**BCL2 associated transcription factor 1 (BCLAF1) in Equus caballus**

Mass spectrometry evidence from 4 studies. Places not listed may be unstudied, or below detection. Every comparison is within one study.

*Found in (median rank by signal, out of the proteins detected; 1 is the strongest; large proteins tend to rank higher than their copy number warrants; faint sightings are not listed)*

- superficial digital flexor tendon [#1900 of 4600 (1 study)]
- endometrium [#1300 of 2000 (1 study)]
- myofibroblasts [#2000 of 3200 (1 study)]
- common digital extensor tendon [#2400 of 3800 (1 study)]
- left ventricle [#2600 of 4500 (1 study)]
- deep digital flexor tendon [#2400 of 3900 (1 study)]
- right ventricle [#2700 of 4600 (1 study)]
- right atrium [#2800 of 4800 (1 study)]
- left atrium [#3000 of 4500 (1 study)]